**CELE_Y71H2AM.15 – Actin interacting protein 3-like C-terminal domain-containing protein in Caenorhabditis elegans**

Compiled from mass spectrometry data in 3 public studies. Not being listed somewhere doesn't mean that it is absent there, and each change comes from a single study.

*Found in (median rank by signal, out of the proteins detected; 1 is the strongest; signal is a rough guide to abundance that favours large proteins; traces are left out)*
* young adult; #1900 of 5200 (2 studies, 1600 to 2300)

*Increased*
* day 5 vs day 1 of adulthood, wild type [whole adult C. elegans worms]: 4.6x (n=4)

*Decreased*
* day 15 vs day 1 of adulthood, wild type [whole adult C. elegans worms]: quantified only in WT day 1 (n=4)
* cisplatin (300 ug/ml, 6 h) vs untreated [1-day-old adult Caenorhabditis elegans wild-type worms]: 1.6x (n=4)